Right (ipsilateral) brain hemisphere of neonatal rats after hypoxia–ischemia versus sham surgery

Wistar rat pups had the right common carotid artery ligated on postnatal day 7 and were then exposed to 8% oxygen for 90 minutes, a standard model of neonatal hypoxic-ischemic encephalopathy. Sham pups had the neck opened without ligation and breathed room air, and both groups received vehicle injections. Brains were perfused, fixed and sampled about three days later. The right hemisphere is the side that loses carotid supply and usually develops the infarct.

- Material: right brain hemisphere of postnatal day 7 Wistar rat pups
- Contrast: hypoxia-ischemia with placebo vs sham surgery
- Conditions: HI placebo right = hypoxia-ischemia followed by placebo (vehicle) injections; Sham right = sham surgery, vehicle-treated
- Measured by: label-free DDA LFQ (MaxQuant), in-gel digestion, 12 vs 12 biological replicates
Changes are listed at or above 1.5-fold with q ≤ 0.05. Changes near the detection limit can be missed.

Of 3337 proteins compared, 137 were higher and 20 lower in “HI placebo right” than in “Sham right”.

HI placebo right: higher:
Gene or accession,Protein,Fold,Same direction in,q
XP_038965774.1,phospholipid-transporting ATPase ABCA1 isoform X1,28-fold,11/12,0.005
Flnc,Filamin-C,16-fold,12/12,0.0001
Ptpn6,Tyrosine-protein phosphatase non-receptor type 6,15-fold,11/12,0.02
Mvp,Major vault protein,13-fold,11/12,0.002
Gfap,Glial fibrillary acidic protein,9.7-fold,12/12,7e-06
Capg,Macrophage-capping protein,8.5-fold,11/11,0.01
Oplah,5-oxoprolinase,5.3-fold,12/12,4e-05
Vim,Vimentin,5.1-fold,12/12,0.0001
XP_006252382.1,plastin-2 isoform X1,3.8-fold,11/12,0.0004
NP_775141.2,epididymal secretory protein E1 precursor,3.8-fold,10/10,0.0005
NP_114177.2,heat shock 70 kDa protein 1B,3.4-fold,12/12,0.001
Gja1,Gap junction alpha-1 protein,3.3-fold,11/11,0.006
Pdlim4,PDZ and LIM domain protein 4,3.3-fold,12/12,0.03
XP_006231238.2,tight junction protein ZO-2 isoform X1,3.2-fold,12/12,4e-05
Tagln,Transgelin,3.1-fold,11/12,0.02
Lamp2,Lysosome-associated membrane glycoprotein 2,3.1-fold,12/12,0.0001
Cd44,CD44 antigen,3-fold,11/12,0.002
Arpc1b,Actin-related protein 2/3 complex subunit 1B,2.9-fold,11/12,0.003
NP_036664.2,ceruloplasmin isoform 1 precursor,2.8-fold,12/12,0.002
Tpp1,Tripeptidyl-peptidase 1,2.7-fold,12/12,3e-05
Anxa3,Annexin A3,2.7-fold,12/12,0.0001
XP_038934428.1,myosin-9 isoform X1,2.6-fold,12/12,0.0003
NP_116001.2,signal transducer and activator of transcription 1-alpha/beta isoform alpha,2.6-fold,11/12,0.0001
NP_001101959.2,ras GTPase-activating-like protein IQGAP1,2.6-fold,12/12,0.0007
Igsf21,Immunoglobulin superfamily member 21,2.5-fold,9/9,0.005
Apoe,Apolipoprotein E,2.4-fold,11/12,0.0005
NP_599161.2,cathepsin D precursor,2.4-fold,12/12,8e-05
Anxa1,Annexin A1,2.3-fold,11/12,0.002
XP_038951151.1,sorbin and SH3 domain-containing protein 1 isoform X36,2.3-fold,12/12,0.0002
Npl,N-acetylneuraminate lyase,2.3-fold,12/12,0.01
Stat3,Signal transducer and activator of transcription 3,2.3-fold,12/12,3e-05
XP_038960025.1,integrin alpha-6 isoform X2,2.3-fold,10/12,0.0002
Entpd2,Ectonucleoside triphosphate diphosphohydrolase 2,2.3-fold,10/12,0.0004
Naprt,Nicotinate phosphoribosyltransferase,2.3-fold,10/10,0.03
NP_001099593.2,macrophage mannose receptor 1 precursor,2.3-fold,9/10,0.04
Erap1,Endoplasmic reticulum aminopeptidase 1,2.2-fold,12/12,0.0002
Hmgcs2,"Hydroxymethylglutaryl-CoA synthase, mitochondrial",2.1-fold,12/12,0.0002
Gpx1,Glutathione peroxidase 1,2.1-fold,12/12,0.0009
Nqo1,NAD(P)H dehydrogenase [quinone] 1,2.1-fold,11/12,0.0009
NP_001099736.1,tight junction protein ZO-1,2.1-fold,12/12,0.001
Csrp1,Cysteine and glycine-rich protein 1,2.1-fold,11/12,0.005
XP_006238890.1,NADH dehydrogenase [ubiquinone] iron-sulfur protein 5 isoform X1,2.1-fold,3/3,0.03
NP_001099994.1,"acetyl-coenzyme A synthetase 2-like, mitochondrial",2-fold,11/12,0.003
XP_006235188.1,protein transport protein Sec23B isoform X1,2-fold,11/12,0.002
Mfge8,Lactadherin,2-fold,10/11,0.002
NP_072119.2,cathepsin B preproprotein,2-fold,10/12,0.002
XP_017450571.1,plectin isoform X1,2-fold,11/12,0.0004
Ephx1,Epoxide hydrolase 1,2-fold,10/12,0.002
Clic1,Chloride intracellular channel protein 1,2-fold,11/12,0.0004
Hexb,Beta-hexosaminidase subunit beta,2-fold,11/12,0.0004
Amdhd2,N-acetylglucosamine-6-phosphate deacetylase,2-fold,11/12,0.005
XP_008764647.1,unconventional myosin-VI isoform X3,1.9-fold,11/12,0.0003
Hmgb2,High mobility group protein B2,1.9-fold,10/12,0.02
Plcd1,"1-phosphatidylinositol 4,5-bisphosphate phosphodiesterase delta-1",1.9-fold,12/12,0.0009
NP_001164071.1,myosin-11,1.9-fold,11/12,0.009
H2aj/H2ac25,Histone H2A.J,1.9-fold,12/12,0.02
Aldh16a1,Aldehyde dehydrogenase family 16 member A1,1.9-fold,10/12,0.01
Myh10,Myosin-10,1.9-fold,12/12,0.0003
NP_001101662.1,beta-galactosidase precursor,1.9-fold,10/12,0.005
Tmem43,Transmembrane protein 43,1.9-fold,11/12,0.005
Pcna,Proliferating cell nuclear antigen,1.9-fold,10/11,0.003
Macroh2a1,Core histone macro-H2A.1,1.8-fold,10/12,0.04
Myo5a,Unconventional myosin-Va,1.8-fold,11/12,0.003
Asah1,Acid ceramidase,1.8-fold,9/12,0.03
Actn1,Alpha-actinin-1,1.8-fold,11/12,0.01
Cst3,Cystatin-C,1.8-fold,11/12,0.002
Gsta5,Glutathione S-transferase alpha-5,1.8-fold,10/12,0.01
Decr1,"2,4-dienoyl-CoA reductase [(3E)-enoyl-CoA-producing], mitochondrial",1.8-fold,12/12,0.0003
Acot1,Acyl-coenzyme A thioesterase 1,1.8-fold,11/12,0.005
Msn,Moesin,1.8-fold,12/12,0.0001
Fuca1,Tissue alpha-L-fucosidase,1.8-fold,11/12,0.002
XP_006237994.1,copine-3 isoform X1,1.8-fold,9/12,0.03
Ptbp1,Polypyrimidine tract-binding protein 1,1.8-fold,12/12,0.0006
Sgpl1,Sphingosine-1-phosphate lyase 1,1.8-fold,12/12,0.0003
XP_006229632.1,filamin-A isoform X2,1.7-fold,12/12,0.001
Ech1,"Delta(3,5)-Delta(2,4)-dienoyl-CoA isomerase, mitochondrial",1.7-fold,10/12,0.003
NP_001101444.1,CAAX prenyl protease 1 homolog,1.7-fold,10/12,0.02
XP_008759717.1,heparan sulfate 2-O-sulfotransferase 1 isoform X1,1.7-fold,7/7,0.001
Anxa2,Annexin A2,1.7-fold,11/12,0.007
XP_038942280.1,unconventional myosin-XVIIIa isoform X20,1.7-fold,12/12,0.001
Ampd3,AMP deaminase 3,1.7-fold,12/12,0.001
Cpt1a,"Carnitine O-palmitoyltransferase 1, liver isoform",1.7-fold,12/12,0.0003
Slc4a4,Electrogenic sodium bicarbonate cotransporter 1,1.7-fold,12/12,0.001
Gbp2,Guanylate-binding protein 2,1.7-fold,9/9,0.003
XP_008758996.1,"NAD(P) transhydrogenase, mitochondrial isoform X2",1.7-fold,10/12,0.008
Itm2b,Integral membrane protein 2B,1.7-fold,12/12,0.002
P08932,T-kininogen 2,1.7-fold,11/12,0.01
A2m,Alpha-2-macroglobulin,1.7-fold,12/12,0.005
Dad1,Dolichyl-diphosphooligosaccharide--protein glycosyltransferase subunit DAD1,1.7-fold,7/8,0.01
Slc12a9,Solute carrier family 12 member 9,1.7-fold,10/12,0.02
Phb1,Prohibitin 1,1.7-fold,11/12,0.003
NP_942033.2,phosphoserine aminotransferase,1.7-fold,12/12,0.0003
NP_647540.1,EH domain-containing protein 4,1.7-fold,10/12,0.01
NP_001011959.2,lysosomal protective protein precursor,1.7-fold,11/12,0.002
Lap3,Cytosol aminopeptidase,1.7-fold,10/12,0.0009
Cntn6,Contactin-6,1.7-fold,6/6,0.02
Acadm,"Medium-chain specific acyl-CoA dehydrogenase, mitochondrial",1.7-fold,11/12,0.003
Hk2,Hexokinase-2,1.7-fold,11/11,0.03
Phb2,Prohibitin-2,1.7-fold,11/12,0.005
Gsn,Gelsolin,1.7-fold,12/12,0.002
Tpm4,Tropomyosin alpha-4 chain,1.6-fold,11/12,0.002
Ppt1,Palmitoyl-protein thioesterase 1,1.6-fold,11/12,0.0009
Acadl,"Long-chain specific acyl-CoA dehydrogenase, mitochondrial",1.6-fold,11/12,0.0008
NP_001034114.2,talin-1,1.6-fold,11/12,0.002
Mmgt1,ER membrane protein complex subunit 5,1.6-fold,8/10,0.01
Scpep1,Retinoid-inducible serine carboxypeptidase,1.6-fold,11/12,0.04
XP_038947664.1,neuroblast differentiation-associated protein AHNAK isoform X1,1.6-fold,12/12,0.005
Maob,Amine oxidase [flavin-containing] B,1.6-fold,12/12,0.0003
Tmed2,Transmembrane emp24 domain-containing protein 2,1.6-fold,9/9,0.003
XP_006234767.1,ER membrane protein complex subunit 7 isoform X1,1.6-fold,12/12,0.01
Acaa2,"3-ketoacyl-CoA thiolase, mitochondrial",1.6-fold,11/12,0.001
Arsb,Arylsulfatase B,1.6-fold,11/12,0.0006
Ak2,"Adenylate kinase 2, mitochondrial",1.6-fold,10/12,0.01
NP_446417.2,mitochondrial carnitine/acylcarnitine carrier protein,1.6-fold,9/12,0.03
Hexa,Beta-hexosaminidase subunit alpha,1.6-fold,11/12,0.01
Scarb2,Lysosome membrane protein 2,1.6-fold,11/12,0.004
NP_620262.2,"acyl-coenzyme A thioesterase 2, mitochondrial",1.6-fold,11/12,0.003
NP_001101392.2,peptidase M20 domain-containing protein 2,1.6-fold,10/12,0.008
NP_001178530.1,signal peptidase complex subunit 2,1.6-fold,10/12,0.01
NP_001102210.1,cytoskeleton-associated protein 4,1.6-fold,12/12,0.001
Lamp1,Lysosome-associated membrane glycoprotein 1,1.6-fold,11/12,0.002
Fgb,Fibrinogen beta chain,1.5-fold,12/12,0.01
XP_006231272.1,"glycine dehydrogenase (decarboxylating), mitochondrial isoform X1",1.5-fold,10/12,0.01
XP_038965890.1,epidermal growth factor receptor substrate 15 isoform X2,1.5-fold,7/7,0.02
NP_001100758.1,filamin-B,1.5-fold,11/12,0.006
Hspa2,Heat shock-related 70 kDa protein 2,1.5-fold,11/12,0.002
Sec61a1,Protein transport protein Sec61 subunit alpha isoform 1,1.5-fold,9/10,0.006
Dab2,Disabled homolog 2,1.5-fold,11/12,0.02
NP_001128467.1,glucosamine-6-phosphate isomerase 1,1.5-fold,11/12,0.005
NP_036828.2,T-kininogen 1 precursor,1.5-fold,10/12,0.04
XP_038962452.1,transmembrane protein 87A isoform X4,1.5-fold,9/9,0.006
Psap,Prosaposin,1.5-fold,11/12,0.002
XP_038950805.1,long-chain fatty acid transport protein 1 isoform X1,1.5-fold,12/12,0.002
Clu,Clusterin,1.5-fold,11/12,0.002
Snx5,Sorting nexin-5,1.5-fold,11/12,0.001
XP_038961390.1,protein GOLM2 isoform X2,1.5-fold,7/8,0.05
Pepd,Xaa-Pro dipeptidase,1.5-fold,11/12,0.003

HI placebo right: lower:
Id,Protein name,Fold,Same direction in,q
Mbp,Myelin basic protein,4.8-fold,8/9,0.04
Fdft1,Squalene synthase,2.1-fold,11/11,0.0006
H1-0,Histone H1.0,2-fold,7/7,0.01
Camk2a,Calcium/calmodulin-dependent protein kinase type II subunit alpha,1.9-fold,10/12,0.009
Hmgcs1,"Hydroxymethylglutaryl-CoA synthase, cytoplasmic",1.9-fold,12/12,0.0003
Top1,DNA topoisomerase 1,1.8-fold,9/12,0.04
Camkv,CaM kinase-like vesicle-associated protein,1.7-fold,10/12,0.004
NP_001102018.1,60S ribosomal protein L22-like 1,1.7-fold,7/7,0.03
Cnksr2,Connector enhancer of kinase suppressor of ras 2,1.6-fold,9/12,0.02
NP_001178762.1,cyclin-Y,1.6-fold,4/4,0.04
NP_851606.3,ras/Rap GTPase-activating protein SynGAP isoform 1,1.6-fold,10/12,0.005
Camk2b,Calcium/calmodulin-dependent protein kinase type II subunit beta,1.6-fold,10/12,0.01
XP_006246545.1,guanylate kinase isoform X2,1.6-fold,12/12,0.0001
NP_001165550.1,intercellular adhesion molecule 5,1.6-fold,11/12,0.01
Rasgrf2,Ras-specific guanine nucleotide-releasing factor 2,1.5-fold,9/9,0.004
Ptk2b,Protein-tyrosine kinase 2-beta,1.5-fold,10/12,0.03
NP_001102391.1,TBC1 domain family member 10B,1.5-fold,8/10,0.04
Camkk2,Calcium/calmodulin-dependent protein kinase kinase 2,1.5-fold,11/12,0.05
Slc17a7,Vesicular glutamate transporter 1,1.5-fold,11/12,0.01
Crym,Ketimine reductase mu-crystallin,1.5-fold,12/12,0.0001

Rising proteins mark reactive astrocytes (GFAP, vimentin, CD44, ApoE, connexin-43) and activated microglia or infiltrating immune cells (Ptpn6, plastin-2, Capg). Lysosomal proteins such as Lamp2, cathepsin D and tripeptidyl-peptidase 1 also rise, while myelin basic protein, CaMKII alpha and the glutamatergic vesicular transporter Slc17a7 fall. Much of this likely reflects a change in tissue make-up, with neuron loss and glial scarring, rather than regulation within cells, and injury size varies considerably between pups in this model.